Title: Toxoplasma gondii zinc finger (CCCH type) motif-containing protein (TGGT1_311100)

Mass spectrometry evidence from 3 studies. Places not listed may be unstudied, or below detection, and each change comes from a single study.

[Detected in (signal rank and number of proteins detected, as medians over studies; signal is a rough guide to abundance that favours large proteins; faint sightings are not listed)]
* tachyzoites [rank 2800 of 4800 (2 studies, 2700 to 2900)]

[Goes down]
* Toxoplasma gondii GT1 tachyzoites purified from infected human foreskin fibroblast cultures; iron depletion (deferoxamine) vs control: 1.6-fold (n=3)
* Toxoplasma gondii tachyzoites (RH dKU80 background) complemented with TgPRO, grown in human fibroblasts and isolated; 1% oxygen vs 21% oxygen, in parasites with wild-type TgPRO: 1.6-fold (n=3)
* Toxoplasma gondii tachyzoites (RH dKU80 background) complemented with TgPRO, grown in human fibroblasts and isolated; 1% oxygen vs 21% oxygen, in parasites with RNA-binding-deficient TgPRO mutant: 1.5-fold (n=3)